# E1 ubiquitin-activating enzyme (VIT_06s0004g07060) in Vitis vinifera

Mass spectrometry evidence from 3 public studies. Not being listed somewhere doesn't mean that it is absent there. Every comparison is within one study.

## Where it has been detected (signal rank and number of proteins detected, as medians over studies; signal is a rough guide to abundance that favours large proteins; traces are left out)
• young leaf (Vitis vinifera with Grapevine red blotch virus); #230 of 2400 (1 study)
• young leaf; #260 of 2400 (1 study)
• leaf (Vitis vinifera with Grapevine red blotch virus); #540 of 3000 (1 study)
• berry mesocarp; #390 of 1400 (1 study)
• leaf; #570 of 2900 (1 study)
• berry skin; #380 of 1000 (1 study)
• berry skin (Vitis vinifera with Vitis berlandieri with Vitis riparia); #390 of 1000 (1 study)
• leaf petiole (Vitis vinifera with Grapevine red blotch virus); #1100 of 4000 (1 study)
• leaf petiole; #1900 of 3900 (1 study)

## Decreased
• berry mesocarp of Niagara Rosada grapevine; post-veraison vs pre-veraison: 3.2x (n=3)
• berry mesocarp of Niagara Rosada grapevine; post-veraison vs veraison: 2.2x (n=3)